# Lunapark, ER junction formation factor (LNPK), Canis lupus [F1PB16]

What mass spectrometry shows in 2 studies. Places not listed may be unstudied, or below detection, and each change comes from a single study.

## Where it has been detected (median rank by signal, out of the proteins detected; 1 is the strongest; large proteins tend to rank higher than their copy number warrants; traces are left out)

  endothelial colony-forming cells [rank 2800 of 7200 (1 study)]

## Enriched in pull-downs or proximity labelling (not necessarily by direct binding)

  anti-GFP pull-downs from MDCK-C7 cells expressing tagged human claudins or GFP | claudin 10b pull-down vs GFP alone | 2.2-fold (n=4)
  anti-GFP pull-downs from MDCK-C7 cells expressing tagged human claudins or GFP | claudin 12 pull-down vs GFP alone | 2.2-fold (n=4)
  anti-GFP pull-downs from MDCK-C7 cells expressing tagged human claudins or GFP | claudin 15 pull-down vs GFP alone | 2.2-fold (n=4)
  anti-GFP pull-downs from MDCK-C7 cells expressing tagged human claudins or GFP | claudin 18.1 pull-down vs GFP alone | 2.7-fold (n=4)
  anti-GFP pull-downs from MDCK-C7 cells expressing tagged human claudins or GFP | claudin 18.2 pull-down vs GFP alone | 2.4-fold (n=4)